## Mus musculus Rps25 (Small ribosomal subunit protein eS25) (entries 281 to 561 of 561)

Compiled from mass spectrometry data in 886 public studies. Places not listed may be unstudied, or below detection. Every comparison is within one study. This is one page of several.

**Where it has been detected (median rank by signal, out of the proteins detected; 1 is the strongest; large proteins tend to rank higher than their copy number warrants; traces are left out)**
heart left ventricle | rank 620 of 2900 (7 studies, 240 to 1200)
striatum | rank 820 of 4900 (10 studies, middle half 500 to 1800)
subcutaneous adipose tissue | rank 930 of 6200 (2 studies, 390 to 1500)
embryonic heart ventricle | rank 260 of 500 (1 study)
epididymal white adipose tissue | rank 830 of 4800 (5 studies, 360 to 1800)
naive CD4+ T cells | rank 700 of 3500 (4 studies, 240 to 750)
sperm | rank 780 of 4200 (3 studies, 630 to 1800)
cochlea | rank 470 of 1500 (1 study)
back skin dermis | rank 530 of 1900 (1 study)
splenic CD4+ T cells | rank 500 of 1700 (1 study)
cardiac endothelial cells | rank 590 of 2100 (1 study)
tibialis anterior muscle | rank 580 of 2000 (3 studies, 210 to 840)
astrocytes | rank 1100 of 6800 (2 studies, 880 to 1300)
cerebral cortex | rank 890 of 4500 (15 studies, middle half 420 to 1100)
cultured hippocampal neurons | rank 880 of 4400 (1 study)
gonadal white adipose tissue | rank 430 of 1000 (1 study)
intestinal dendritic cells | rank 320 of 580 (1 study)
retinal progenitor cells | rank 930 of 4700 (1 study)
suprachiasmatic nucleus | rank 530 of 1500 (1 study)
brain | rank 920 of 4400 (43 studies, middle half 450 to 1600)
cone photoreceptors | rank 460 of 1100 (1 study)
ear dermis | rank 620 of 2000 (1 study)
skeletal muscle fibers | rank 570 of 1700 (2 studies, 320 to 830)
B16-F10 cells | rank 1300 of 7400 (1 study)
triceps brachii muscle | rank 670 of 2000 (1 study)
synovial fluid | rank 680 of 2000 (1 study)
2-cell embryo | rank 670 of 1800 (2 studies, 520 to 830)
muscle satellite cells | rank 820 of 2700 (1 study)
B16 cells | rank 1200 of 5600 (1 study)
muscle | rank 950 of 3500 (2 studies, 660 to 1200)
embryo head | rank 1400 of 7400 (1 study)
cerebral microvessels | rank 780 of 2300 (1 study)
colon tuft cells | rank 470 of 830 (1 study)
cortical neurons (Mus musculus with West Nile virus) | rank 1100 of 4800 (1 study)
dentate gyrus | rank 1000 of 3800 (2 studies, 890 to 1100)
liver endothelial cells | rank 1100 of 4100 (1 study)
lung neutrophils | rank 1100 of 4000 (2 studies, 920 to 1200)
medial prefrontal cortex | rank 840 of 2400 (1 study)
lens fiber cells | rank 830 of 2300 (1 study)
aortic root | rank 860 of 2400 (1 study)
prefrontal cortex | rank 1300 of 5600 (4 studies, 630 to 2300)
pulmonary artery smooth muscle cells | rank 840 of 2200 (1 study)
hippocampal graft (Homo sapiens with Mus musculus) | rank 1600 of 7600 (1 study)
alveolar type 2 cells | rank 1100 of 3700 (1 study)
cortico-hippocampal neurons | rank 1200 of 3800 (1 study)
quadriceps muscle | rank 1100 of 3100 (3 studies, 640 to 1100)
cardiomyocytes | rank 820 of 1800 (3 studies, 770 to 1100)
kidney cortex | rank 800 of 1700 (2 studies, 680 to 920)
ML-1 cells | rank 1700 of 7000 (1 study)
lung fibroblasts | rank 1700 of 7100 (1 study)
Th2 cells | rank 1700 of 7200 (2 studies)
heart infarct border zone | rank 1100 of 2900 (1 study)
colon (Mus musculus with Citrobacter rodentium) | rank 1500 of 4700 (1 study)
Hoxb8-FL cells | rank 1100 of 2600 (1 study)
trachea | rank 820 of 1300 (1 study)
nucleus accumbens | rank 1000 of 1900 (3 studies, 330 to 1600)
peripheral nerve | rank 1300 of 2900 (1 study)
ventral tegmental area | rank 1400 of 3200 (1 study)
cerebrospinal fluid | rank 1100 of 2000 (2 studies, 1100 to 1200)
liver sinusoidal endothelial cells | rank 2200 of 6500 (1 study)
olfactory bulb | rank 1700 of 3600 (3 studies, 760 to 1900)
rectus femoris muscle | rank 1500 of 2700 (1 study)
thalamus | rank 2900 of 8800 (1 study)
MH22a cells | rank 2700 of 6300 (1 study)
cortical astrocytes | rank 3000 of 6500 (1 study)
NSC-34 cells | rank 3000 of 6300 (1 study)
N9 microglia | rank 3000 of 6300 (1 study)
diaphragm | rank 3000 of 6100 (1 study)

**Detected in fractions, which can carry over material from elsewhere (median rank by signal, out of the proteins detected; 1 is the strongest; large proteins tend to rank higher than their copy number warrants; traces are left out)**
frontal cortex, synaptosomes | rank 8 of 3000 (1 study)
stem cells, chromatin | rank 11 of 4300 (1 study)
mesothelial cells, cytosol | rank 29 of 4200 (1 study)
thymus, ribosomes | rank 7 of 230 (1 study)
hepatic stellate cells, cytosol | rank 27 of 3100 (1 study)
small intestinal epithelial cells, cytosol | rank 36 of 4900 (1 study)
embryonic stem cells, mitotic chromosomes | rank 29 of 3100 (1 study)
C2C12 cells, cytoplasm | rank 56 of 6900 (1 study)
bone marrow, cytoplasm | rank 61 of 7300 (1 study)
neocortex, polysomes | rank 35 of 2000 (1 study)
neocortex, 80S ribosomes | rank 42 of 2200 (1 study)
cortical neuron soma, soma | rank 69 of 5800 (1 study)
bone marrow, membranes | rank 94 of 8500 (1 study)
forebrain, ribosome-enriched fraction | rank 21 of 400 (1 study)
Neuro-2a cells, soluble fraction | rank 38 of 1300 (1 study)
GT1-7 cells, light organelle pellet | rank 65 of 3500 (1 study)
B16-F10 cells, protein aggregates | rank 47 of 1400 (1 study)
embryonic stem cells, acid-extracted histones | rank 44 of 1200 (1 study)
hepatic stellate cells, membranes | rank 80 of 3900 (1 study)
cancer-associated fibroblasts, culture medium | rank 84 of 3400 (1 study)
small intestinal epithelial cells, membranes | rank 120 of 6400 (1 study)
C2C12 cells, nucleus | rank 120 of 5800 (1 study)
pluripotent stem cells, chromatin | rank 130 of 5600 (1 study)
mesothelial cells, membranes | rank 130 of 6000 (1 study)
GT1-7 cells, mitochondria | rank 120 of 3400 (1 study)
liver, membranes | rank 130 of 3500 (1 study)
67NR cells, extracellular vesicles | rank 51 of 510 (1 study)
dental epithelium, nucleus | rank 100 of 2000 (1 study)
kidney, ribosomes | rank 42 of 310 (1 study)
embryonic tissues, ribosomes | rank 60 of 570 (1 study)
embryonic stem cells, cytosol | rank 150 of 3300 (1 study)
tail tendon, high salt/SDS extract | rank 88 of 1100 (1 study)
RAW264.7 cells, exosomes | rank 74 of 790 (1 study)
embryonic stem cells, chromatin | rank 180 of 3500 (4 studies, 90 to 450)
pancreas, peptide fraction (molecular weight cut-off filtrate) | rank 69 of 510 (1 study)
heart, decellularized extracellular matrix | rank 160 of 2600 (1 study)
liver, nuclear extract | rank 270 of 6500 (1 study)
pancreas, extracellular matrix-enriched fraction | rank 120 of 1200 (1 study)
brain microvessels, microvascular fragments | rank 330 of 9100 (1 study)
brown adipocytes, mitochondria | rank 190 of 3200 (1 study)
macrophages, ribosomes | rank 140 of 1400 (1 study)
iKras PDAC cells, OOPS organic phase | rank 190 of 2800 (1 study)
embryonic stem cells, ribosome pellet | rank 100 of 730 (1 study)
cerebral cortex, cytosol | rank 350 of 8200 (1 study)
bone marrow neutrophils, neutrophil extracellular traps | rank 270 of 4600 (1 study)
RAW264.7 osteoclast-like cells, extracellular vesicles | rank 97 of 610 (1 study)
Engelbreth-Holm-Swarm sarcoma, extracellular matrix | rank 160 of 1600 (1 study)
MIN6 cells, extracellular vesicles | rank 130 of 1100 (1 study)
tail tendon, soluble fraction | rank 200 of 2600 (1 study)
brain, pericentric heterochromatin | rank 220 of 2800 (1 study)
J774 macrophages, light membranes | rank 240 of 3100 (1 study)
retina, membranes | rank 280 of 4200 (1 study)
inferior colliculus, synaptosome-enriched P2 fraction | rank 300 of 4700 (1 study)
induced regulatory T cells, cell surface | rank 220 of 2400 (1 study)
testis, 80S ribosomes | rank 170 of 1400 (1 study)
embryonic stem cells, ribosome-associated proteins | rank 130 of 730 (1 study)
hippocampus, cytosol | rank 420 of 7800 (1 study)
skeletal muscle, soluble fraction | rank 270 of 3100 (1 study)
cytotoxic T cells, culture medium | rank 160 of 1000 (1 study)
adipocytes, extracellular vesicles | rank 220 of 1800 (1 study)
bone marrow neutrophils, neutrophil extracellular traps (Mus musculus with SFTS virus) | rank 360 of 4200 (1 study)
brain, nucleus | rank 320 of 3100 (1 study)
liver, pericentric heterochromatin | rank 270 of 2100 (1 study)
brain endothelial cells, culture medium | rank 260 of 2000 (1 study)
liver, mitochondria | rank 280 of 2200 (3 studies, 65 to 560)
kidney, nuclear extract | rank 500 of 7200 (1 study)
gonadal white adipocytes, culture medium | rank 490 of 6900 (1 study)
MC3T3-E1 cells, matrix vesicles | rank 250 of 1600 (1 study)
liver, nucleus | rank 320 of 2800 (1 study)
RAW264.7 cells, extracellular vesicles | rank 190 of 930 (1 study)
9091 pancreatic cancer cells, culture medium | rank 340 of 2700 (1 study)
embryonic stem cells, nucleus | rank 440 of 4200 (3 studies, 87 to 460)
liver, post-nuclear supernatant | rank 430 of 3800 (1 study)
MH-S cells, extracellular vesicles | rank 460 of 4300 (1 study)
pachytene/diplotene/diakinesis spermatocytes, chromatin | rank 320 of 2000 (1 study)
splenic dendritic cells, intracellular compartment | rank 280 of 1500 (1 study)
RAW264.7 cells, culture medium | rank 190 of 680 (1 study)
C2C12 myotubes, culture medium | rank 260 of 1200 (1 study)
cultured cancer cell lines, extracellular vesicles | rank 290 of 1400 (1 study)
brain, extracellular vesicles | rank 370 of 2300 (2 studies, 170 to 570)
hippocampus, soluble fraction | rank 300 of 1500 (1 study)
heart left ventricle, soluble fraction | rank 500 of 3800 (1 study)
brain endothelial cells, extracellular vesicles | rank 570 of 4900 (1 study)
8661 pancreatic cancer cells, culture medium | rank 410 of 2600 (1 study)
embryonic fibroblasts, membranes | rank 500 of 3700 (1 study)
iKras PDAC cells, RNA-bound proteins (OOPS interface) | rank 430 of 2600 (1 study)
liver, cytoplasm | rank 680 of 6600 (1 study)
primary hepatocytes, culture medium | rank 460 of 2900 (1 study)
cerebral cortex, synaptosomes | rank 780 of 8100 (1 study)
hepatocytes, culture medium | rank 330 of 1400 (1 study)
splenic dendritic cells, plasma membrane | rank 340 of 1400 (1 study)
lung, nuclear extract | rank 790 of 7400 (1 study)
B16-F10 cells, extracellular vesicles | rank 350 of 1400 (2 studies, 240 to 460)
embryonic fibroblasts, cytoplasm | rank 410 of 2000 (1 study)
hippocampus, P2 membrane fraction | rank 500 of 2900 (1 study)
retina photoreceptor segments, photoreceptor segments | rank 520 of 3000 (1 study)
lung, soluble fraction | rank 410 of 1900 (1 study)
pancreas, soluble fraction | rank 600 of 4000 (1 study)
embryonic fibroblasts, chromatin gradient fraction 4 | rank 430 of 1900 (1 study)
embryonic fibroblasts, chromatin gradient fraction 2 | rank 430 of 1900 (1 study)
embryonic stem cells, nuclear extract | rank 560 of 3200 (2 studies, 520 to 610)
lung, insoluble fraction | rank 460 of 2000 (1 study)
skeletal muscle, insoluble fraction | rank 440 of 1800 (1 study)
hippocampus, synaptosomes | rank 710 of 4000 (4 studies, 330 to 950)
astrocytes, culture medium | rank 650 of 3400 (1 study)
MC38 cells, culture medium | rank 470 of 1800 (1 study)
cortical neurons, membranes | rank 500 of 1900 (1 study)
cerebral cortex, synaptic fraction | rank 460 of 1700 (1 study)
leptotene/zygotene spermatocytes, chromatin | rank 460 of 1700 (1 study)
E0771 LM2 cells, plasma membrane | rank 670 of 3300 (1 study)
blood plasma, extracellular vesicles | rank 460 of 1500 (1 study)
SCLC cells, extracellular vesicles | rank 600 of 2300 (1 study)
heart, membranes | rank 790 of 3800 (2 studies, 230 to 1400)
retina outer nuclear layer, outer nuclear layer | rank 730 of 3200 (1 study)
intestinal organoids, mitochondria | rank 670 of 2700 (1 study)
T-cell blasts, exosomes | rank 720 of 3100 (1 study)
T-cell blasts, T-cell immunological synaptosomes | rank 770 of 3300 (1 study)
lung, extracellular vesicles | rank 690 of 2600 (1 study)
heart, mitochondria | rank 760 of 3000 (1 study)
liver, extracellular matrix | rank 750 of 2800 (1 study)
cortical cultures, culture medium | rank 730 of 2500 (1 study)
RAW264.7 cells, phagosomes | rank 790 of 2800 (1 study)
epiblast stem cells, chromatin | rank 1000 of 4000 (1 study)
brown adipose tissue, mitochondria | rank 1100 of 4300 (1 study)
gastrocnemius muscle, soluble fraction | rank 1200 of 4300 (1 study)
spinal cord, insoluble fraction | rank 1100 of 3800 (1 study)
brain and spinal cord, myelin | rank 1200 of 4400 (1 study)

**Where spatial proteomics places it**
ribosome | kidney, liver, tibialis anterior muscle

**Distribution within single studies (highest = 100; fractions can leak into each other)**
blastocyst 100, morula 58, germinal vesicle oocytes 23, metaphase II oocytes 18, down to 2-cell embryo 9
liver 100, kidney 71, brain 18
thymus 100, spleen 67, lung 27
blastocyst 100, morula 73, 8-cell embryo 44, MII oocytes 31, down to late 2-cell embryo 21
liver 100, kidney 53, brain 32
liver 100, bone marrow 92, spleen 90, stomach 67, down to lung 12
paw skin 100, dorsal root ganglion 97, dorsal spinal cord 31, sciatic nerve 23
fractions of neural stem cells: cytosol 100, whole 58, nucleus 29
fractions of 4T1 cells: 2800 g pellet 100, small extracellular vesicles 42, large extracellular vesicles 33, blebbisomes 9, down to motile vesicles 1

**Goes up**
8-cell embryo vs 4-cell embryo — mouse oocytes and preimplantation embryos — 1.7× (n=3)
high-fat diet vs normal chow diet — aorta arch of adult male Ldlr-/- mice — 1.6× (n=5)
angiotensin II infusion vs saline — aorta segments of adult male Apoe-/- mice — 2.2× (n=48)
angiotensin II infusion vs saline — aorta segments of adult male Ldlr-/- mice — 2.3× (n=48)
high-fat diet vs regular chow diet, 6 months — aorta of Ldlr-deficient mice — 1.7× (n=4)
LPS + IL-4 stimulation vs naive — primary B cells from mouse lymph nodes, activated in culture — 2.4× (n=3)
activated vs naive — primary B cells from mouse lymph nodes — 2.8× (n=3)
LPS and IL-4 (24 h) vs naive — CD19+ B cells sorted from lymph nodes of adult C57BL/6 mice — 2.6× (n=3)
anti-CD40 (40 h) vs naive — B cells purified from lymph nodes of adult C57BL/6 mice — 1.6× (n=3)
anti-CD40 + IL-4 (40 h) vs naive — B cells purified from lymph nodes of adult C57BL/6 mice — 1.5× (n=3)
anti-IgM (40 h) vs naive — B cells purified from lymph nodes of adult C57BL/6 mice — 2.7× (n=3)
anti-IgM + anti-CD40 (40 h) vs naive — B cells purified from lymph nodes of adult C57BL/6 mice — 2.6× (n=3); this study has 2 more such comparisons
blastocyst vs full-grown oocyte — blastocysts from C57BL/6J female x PWK/PhJ male mice, cultured in vitro from 8-cell embryos vs full-grown oocytes of C57BL/6J female mice — 4.3× (n=2)
24 h anti-CD3/CD28 activation vs resting, wild type — naive CD4 T cells sorted from lymph nodes of mice — 1.6× (n=3)
neonatal vs normal-hearing adult — cochleae of male BALB/c mice vs cochleae of adult male BALB/c mice — quantified only in Neonate (n=3)
medium from Atg7 knockout adipocytes vs medium from wild type adipocytes, both on high-fat diet — medium conditioned for 24 h by gonadal white adipose tissue adipocytes from high-fat-diet-fed mice — 1.5× (n=4)
heterozygous Chchd10 mutant knock-in vs wild type — heart tissue of mice — 1.3× (n=4)
wild-type Citrobacter rodentium infection vs uninfected — intestinal epithelial cells isolated from the colon of mice — 1.6× (n=2)
SEKI melanoma xenograft cachexia vs tumour-free controls, females — liver of BALB/c nude mice — 1.3× (n=2)
IL-4 vs untreated — cultured primary mouse mast cells — 1.8× (n=4)
IgE and IL-4 vs untreated — cultured primary mouse mast cells — 1.6× (n=4)
IL-4 and IL-33 vs untreated — cultured primary mouse mast cells — 1.9× (n=4)
morula vs 8-cell embryo — mouse oocytes and pre-implantation embryos, zona pellucida removed — 3.9× (n=2)
morula vs 8-cell embryo — mouse oocytes and preimplantation embryos — 1.5× (n=3)
24 h activation with anti-CD3/CD28 vs resting, young mice — naive CD4+ T cells purified from spleens of mice — 2× (n=3)
Pkp2 conditional knockout vs control — right ventricle of mice — 1.4× (n=5)
Tmem232 knockout vs wild type — sperm from the cauda epididymis of 8-week-old male mice — 1.8× (n=3)
activated (CD11a-positive) vs control (CD11a-negative) CD4+ T cells, in wild-type mice — flow-sorted splenic CD4+ T cells from Plasmodium chabaudi-infected mice at day 6 of infection — 1.5× (n=3)
activated (CD11a-positive) vs control (CD11a-negative) CD4+ T cells, in P2rx7 knockout mice — flow-sorted splenic CD4+ T cells from Plasmodium chabaudi-infected mice at day 6 of infection — 1.5× (n=3)
smooth muscle-specific LRP1 knockout vs wild type — superior mesenteric artery of 14-week-old mice — 1.5× (n=4)
corneal abrasion (18 h) vs basal, in Pax6+/+ mice — tears of adult female mice — 1.6× (n=5)

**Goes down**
trametinib plus nintedanib (3 days) vs untreated — secreted proteins in concentrated culture supernatant of mouse 9091 pancreatic cancer cells — 1.6× (n=3)
trametinib plus nintedanib (7 days) vs untreated — secreted proteins in concentrated culture supernatant of mouse 9091 pancreatic cancer cells — 1.8× (n=3)
Myc knockout vs control — splenic follicular B cells from mice, sorted and activated in culture with anti-IgM and IL-4 for 24 h — 2.2× (n=3)
obese vs lean mice, ultracentrifugation-isolated AdEVs — adipocyte-derived extracellular vesicles from epididymal white adipose tissue of male C57BL/6J mice, isolated by ultracentrifugation — 1.5× (n=4)
obese vs lean mice, SEC-isolated AdEVs — adipocyte-derived extracellular vesicles from epididymal white adipose tissue of male C57BL/6J mice, isolated by size-exclusion chromatography — 1.9× (n=4)
methyl beta-cyclodextrin (6 h) vs vehicle — membrane fraction of bone marrow cells from INR leukemic mice cultured ex vivo — 1.7× (n=3)
M1 polarisation vs M0, wild-type macrophages — conditioned medium (secretome) of cultured wild-type mouse bone marrow-derived macrophages — 2.2× (n=4)
M1 polarisation vs M0, c-Rel knockout macrophages — conditioned medium (secretome) of cultured c-Rel knockout mouse bone marrow-derived macrophages — 1.8× (n=4)
Lamp2a knockout vs wild type — cortex and hippocampus of mouse brain — 1.7× (n=3)
4 weeks vs 1 week of age — brain of C57BL/6J mice — 1.6× (n=9)
insulin (10 nM, 6 h) vs untreated — conditioned serum-free medium of differentiated C2C12 myotubes — 1.6× (n=5)
ZNG1 mutant vs wild type, both with Beng50 — cultured mouse cells with mutant ZNG1 vs cultured mouse cells with wild-type ZNG1 — 2.2× (n=4)
untreated culture for 12 h vs 0 h — cultured early preimplantation embryos of mice — 1.8× (n=2)
day 4 neutrophils vs day 0 progenitors, control cells — neutrophils differentiated from mouse Hoxb8 cells for 4 days vs mouse Hoxb8 cell-derived progenitors, before differentiation — 1.9× (n=3)
postnatal day 1 vs embryonic day 15.5, wild type — whole lenses of postnatal day 1 C57BL/6J mice vs whole lenses of embryonic day 15.5 C57BL/6J mice — 1.4× (n=3)
Western diet with sugar water vs low-fat control diet — liver of adult male B6129SF1/J mice — 2.5× (n=10)
high-fat diet vs normal chow diet — liver of mice — 1.7× (n=8)
day 21 vs day 7 of osteogenic differentiation — matrix vesicles isolated from extracellular matrix of MC3T3-E1 mouse osteoblast cultures — 2.2× (n=3)
14-week-old vs 4-week-old females — sciatic nerve of C57BL/6J mice — 1.6× (n=3)
old vs young — back skin of mice — 1.4× (n=4)

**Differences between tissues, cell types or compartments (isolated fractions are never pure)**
MoVes vs small EVs — extracellular vesicles from mouse 4T1 breast cancer cells — 33× lower (n=3)
MoVes vs large EVs — extracellular vesicles from mouse 4T1 breast cancer cells — 34× lower (n=3)
brain capillary fraction vs whole brain lysate — Mus musculus — 1.7× higher (n=4)
isolated brain endothelial cells vs full brain tissue — Mus musculus — 3.2× higher (n=4)
dorsal spinal cord vs dorsal root ganglia — Mus musculus — 3× lower (n=6)
villi vs crypts, both pair-fed — Mus musculus — 1.5× lower (n=7)
kidney vs brain — Mus musculus — 3.9× higher (n=2)
kidney vs brain — Mus musculus — 1.6× higher (n=2)
kidney vs liver, ZT4 — Mus musculus nuclear extract — 1.9× lower (n=3)
kidney vs liver, ZT7 — Mus musculus nuclear extract — 2.3× lower (n=3)
kidney vs liver, ZT10 — Mus musculus nuclear extract — 2.5× lower (n=3)
left atrium vs left ventricle — heart tissue of mice — 2× lower (n=3)
liver vs kidney — Mus musculus — 1.3× higher (n=4)
liver vs brain — Mus musculus — 5.5× higher (n=2)
liver vs brain — Mus musculus — 3.1× higher (n=2)
lung vs kidney — Mus musculus — quantified only in lung (n=3)
lung vs liver, ZT7 — Mus musculus nuclear extract — 3.5× lower (n=3)
lung vs liver, ZT10 — Mus musculus nuclear extract — 2.8× lower (n=3)
nucleus vs whole cell input — mouse neural stem cells — 1.9× lower (n=4)
nucleus vs cytosol — mouse neural stem cells — 3.2× lower (n=4)
outer nuclear layer vs photoreceptor segments, in control mice — Mus musculus — 1.7× lower (n=6)
TIS vs parental cell lysate — Mus musculus T-cell blasts — 3.1× lower (n=3)
exosomes vs parental cell lysate — Mus musculus T-cell blasts — 2.1× lower (n=3)
TIS vs parental cell lysate — Mus musculus T-cell blasts — 2.6× lower (n=3)
exosomes vs parental cell lysate — Mus musculus T-cell blasts — 2.4× lower (n=3)